== cheB1 – Protein-glutamate methylesterase/protein-glutamine glutaminase 1 in Pseudomonas aeruginosa ==

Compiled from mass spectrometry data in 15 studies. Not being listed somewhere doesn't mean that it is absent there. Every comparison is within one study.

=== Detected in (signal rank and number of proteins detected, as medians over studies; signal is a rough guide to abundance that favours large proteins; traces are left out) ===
- cultured cells (Pseudomonas aeruginosa with Pseudomonas phage WCHPA-P1) — #440 of 3400 (1 study)
- cultured cells — #660 of 2800 (11 studies, middle half 460 to 820)
- intracellular in epithelial cells (Pseudomonas aeruginosa with Homo sapiens) — #1100 of 4200 (1 study)
- cultured cells (Pseudomonas aeruginosa with Pseudomonas phage phiKZ) — #1100 of 3000 (2 studies, 1000 to 1100)

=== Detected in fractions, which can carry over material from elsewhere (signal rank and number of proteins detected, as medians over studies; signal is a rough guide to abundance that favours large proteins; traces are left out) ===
- cultured cells, membranes — #570 of 3600 (1 study)
- cultured cells, soluble fraction — #570 of 2200 (1 study)

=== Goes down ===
- carbenicillin (4 h) vs untreated 4 h control — Pseudomonas aeruginosa clinical isolate LESB58 grown in cation-adjusted Mueller-Hinton broth — 1.8-fold (n=4)